## PA3695, Serine aminopeptidase S33 domain-containing protein, Pseudomonas aeruginosa

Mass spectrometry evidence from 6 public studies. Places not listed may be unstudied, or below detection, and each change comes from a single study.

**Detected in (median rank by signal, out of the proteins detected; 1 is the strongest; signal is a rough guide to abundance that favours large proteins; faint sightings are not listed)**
* cultured cells (Pseudomonas aeruginosa with Pseudomonas phage WCHPA-P1) | #1300 of 3400 (1 study)
* cultured cells | #2400 of 3900 (3 studies, 1500 to 2400)

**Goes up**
* Pseudomonas aeruginosa clinical isolate LESB58 grown in cation-adjusted Mueller-Hinton broth | carbenicillin (4 h) vs untreated 4 h control | 2.3-fold (n=4)

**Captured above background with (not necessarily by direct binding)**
* streptavidin enrichments of D3 probe-labelled proteins from Pseudomonas aeruginosa PAO1 cells | 20 µM D3 probe enrichment vs DMSO | 18-fold (n=4)
* streptavidin enrichments of D3 probe-labelled proteins from Pseudomonas aeruginosa PAO1 cells | 50 µM D3 probe enrichment vs DMSO | 21-fold (n=4)
* streptavidin enrichments of D3 probe-labelled proteins from Pseudomonas aeruginosa PAO1 cells | 100 µM D3 probe enrichment vs DMSO | 29-fold (n=4)
* streptavidin enrichments of D3 probe-labelled proteins from Pseudomonas aeruginosa PAO1 cells | 10 µM D3 probe enrichment vs DMSO | 25-fold (n=4)